Mus musculus Cdc42se2 (CDC42 small effector protein 2)

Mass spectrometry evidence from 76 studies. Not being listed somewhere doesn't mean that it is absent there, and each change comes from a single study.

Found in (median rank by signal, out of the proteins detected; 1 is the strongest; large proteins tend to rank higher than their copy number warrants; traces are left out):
- cultured microglia; no. 1300 of 7000 (1 study)
- bone marrow-derived macrophages (Mus musculus with Mycobacterium avium); no. 960 of 2100 (1 study)
- Hoxb8-derived macrophages; no. 1500 of 5100 (2 studies, 1400 to 1700)
- olfactory bulb; no. 1600 of 5200 (2 studies, 1100 to 2100)
- Hepa 1-6 cells; no. 1600 of 4500 (1 study)
- glomerulus; no. 2300 of 7400 (2 studies, 640 to 3900)
- spinal cord stem cell cultures; no. 2400 of 7700 (1 study)
- macrophages; no. 2100 of 5500 (2 studies, 1600 to 2600)
- CD8+ T cells; no. 2500 of 6600 (5 studies, 920 to 4200)
- osteoclasts; no. 1900 of 3400 (1 study)
- BV-2 cells; no. 2700 of 7100 (2 studies, 2300 to 3100)
- full-grown oocytes; no. 1900 of 3400 (1 study)
- corpus callosum; no. 2300 of 5100 (2 studies, 1200 to 3500)
- mixed forebrain culture; no. 1900 of 3300 (1 study)
- 1-cell embryo; no. 1700 of 2500 (1 study)
- sciatic nerve; no. 2800 of 6400 (3 studies, 2800 to 3100)
- hippocampal CA pyramidal cell layer; no. 2200 of 3800 (1 study)
- cerebral cortex; no. 2800 of 5800 (2 studies, 1600 to 4000)
- striatum; no. 2700 of 5200 (4 studies, 1200 to 3100)
- hypothalamus; no. 3100 of 6700 (2 studies, 2500 to 3700)
- hippocampus; no. 2800 of 5400 (8 studies, middle half 2200 to 3000)
- immortalized bone marrow-derived macrophages; no. 2200 of 3200 (2 studies, 2100 to 2300)
- CD4+ T cells; no. 3100 of 6100 (3 studies, 1500 to 4500)
- embryonic cerebral cortex; no. 3100 of 6200 (2 studies, 2600 to 3700)
- bone marrow-derived macrophages; no. 3200 of 6300 (3 studies, 2000 to 3500)
- NIH-3T3 cells; no. 3400 of 5700 (1 study)
- bone marrow monocytes; no. 2900 of 4100 (1 study)
- nucleus accumbens; no. 3500 of 5400 (1 study)
- fibroblasts; no. 3300 of 4800 (1 study)
- microglia; no. 3900 of 6500 (2 studies, 3500 to 4200)
- activated B cells; no. 4300 of 7800 (2 studies)
- B cells; no. 3800 of 6000 (1 study)
- pluripotent stem cells; no. 4200 of 7000 (1 study)
- spleen; no. 4700 of 8300 (3 studies, 3900 to 6200)
- brain; no. 4600 of 7500 (7 studies, 2100 to 6000)
- kidney; no. 4400 of 6800 (1 study)
- dorsal root ganglion; no. 5000 of 8800 (2 studies, 4800 to 5300)
- hippocampal graft (Homo sapiens with Mus musculus); no. 5100 of 7600 (1 study)

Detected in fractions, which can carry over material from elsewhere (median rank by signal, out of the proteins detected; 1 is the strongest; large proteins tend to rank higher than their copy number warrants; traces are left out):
- cortical neuron neurites, neurites; no. 630 of 4500 (1 study)
- bone marrow-derived macrophages, phagosomes; no. 550 of 2100 (1 study)

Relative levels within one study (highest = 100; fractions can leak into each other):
- cultured microglia 100, BV-2 cells 20, microglia 7
- hippocampus 100, cerebral cortex 68, cerebellum 49
- dorsal spinal cord 100, sciatic nerve 79, dorsal root ganglion 19
- septum 100, hippocampus 92, olfactory bulb 90, striatum 74, down to cerebellum 31

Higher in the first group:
- mouse RAW264.7 macrophage cell line; IL-4 (48 h) vs untreated: quantified only in M2 IL-4 (n=3, technical repeats)
- sorted male germ cells from mouse testis; zygotene vs leptotene spermatocytes: 1.9-fold (n=3)
- spleen of C57BL/6J mice; 4 weeks vs 1 week of age: 2.3-fold (n=10)

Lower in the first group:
- mouse oocytes and preimplantation embryos; 8-cell embryo vs 4-cell embryo: 2.1-fold (n=3)
- primary B cells from mouse lymph nodes; activated vs naive: quantified only in Naive (n=3)
- B cells purified from lymph nodes of adult C57BL/6 mice; anti-IgM (40 h) vs naive: 1.6-fold (n=3)
- B cells purified from lymph nodes of adult C57BL/6 mice; anti-IgM + anti-CD40 (40 h) vs naive: 1.8-fold (n=3)
- B cells purified from lymph nodes of adult C57BL/6 mice; anti-IgM + anti-CD40 + IL-4 (40 h) vs naive: 2.4-fold (n=3)
- B cells purified from lymph nodes of adult C57BL/6 mice; anti-IgM + IL-4 (40 h) vs naive: 2.5-fold (n=3)
- blastocysts from C57BL/6J female x PWK/PhJ male mice, cultured in vitro from 8-cell embryos vs full-grown oocytes of C57BL/6J female mice; blastocyst vs full-grown oocyte: quantified only in Full-grown oocyte (n=2)
- membrane fraction of bone marrow cells from INR leukemic mice cultured ex vivo; methyl beta-cyclodextrin (6 h) vs vehicle: 1.5-fold (n=3)
- primary CD4+ T cells from mice transduced with a Foxk1 vector vs primary CD4+ T cells from mice transduced with an empty vector; FOXK1 overexpression vs empty vector, both activated with CD3/CD28 for 48 h: 1.7-fold (n=4)
- primary CD4+ T cells from mice transduced with an empty vector; CD3/CD28 activation for 24 h vs non-stimulated, empty vector: 2.1-fold (n=4)
- corpus callosum of mice; lysolecithin lesion at 7 dpi vs no injection: 1.6-fold (n=4)
- cultured mouse cells with mutant ZNG1 vs cultured mouse cells with wild-type ZNG1; ZNG1 mutant vs wild type, both with Beng50: quantified only in WT Beng50 (n=4)
- OT-I cytotoxic T lymphocytes expanded in culture from mouse splenocytes; Cdc42 CRISPR deletion vs non-targeting control: 7-fold (n=4)
- CD11b-positive microglia isolated from cerebrum of mice; APP NL-G-F knock-in vs wild type, 12 months old: 1.5-fold (n=3)
- sorted male germ cells from mouse testis; early pachytene vs zygotene spermatocytes: 1.6-fold (n=3)
- sorted male germ cells from mouse testis; early diplotene vs late pachytene spermatocytes: quantified only in Late pachytene (n=3)

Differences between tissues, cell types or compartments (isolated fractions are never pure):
- Mus musculus; cerebellum vs frontal cortex: 2-fold lower (n=8)
- Mus musculus; dorsal spinal cord vs dorsal root ganglia: 5-fold higher (n=6)